## Zea mays LOC100285213, Heat shock 70 kDa protein 14 [A0A804QPJ4]

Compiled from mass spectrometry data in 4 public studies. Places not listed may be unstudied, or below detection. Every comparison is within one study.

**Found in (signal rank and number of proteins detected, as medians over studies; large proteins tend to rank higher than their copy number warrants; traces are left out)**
* root (Zea mays with Herbaspirillum seropedicae)	no. 460 of 1000 (1 study)
* leaf	no. 750 of 1600 (2 studies, 700 to 800)
* root	no. 880 of 1600 (2 studies, 580 to 1200)

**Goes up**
* PEG osmotic stress vs control in tolerant line [leaves of popcorn maize seedlings of the osmotic-tolerant inbred line 1824-2]: 2.1-fold (n=3)
* PEG osmotic stress vs control in sensitive line [leaves of popcorn maize seedlings of the osmotic-sensitive inbred line 1877-3]: 1.8-fold (n=3)